## ATP synthase subunit beta, chloroplastic (atpB), Glycine max

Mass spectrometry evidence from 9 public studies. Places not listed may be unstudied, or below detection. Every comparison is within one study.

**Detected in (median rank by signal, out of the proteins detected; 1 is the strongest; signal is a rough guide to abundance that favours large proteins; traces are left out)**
leaf; #4 of 1800 (4 studies, 2 to 12)
leaf (Glycine max with Tetranychus urticae); #3 of 840 (1 study)
root; #210 of 5500 (1 study)
seed; #560 of 3500 (1 study)
miso (microbial community with Glycine max); #580 of 1200 (1 study)
alternative protein food; #1300 of 4300 (1 study)
radicle; #1200 of 3100 (1 study)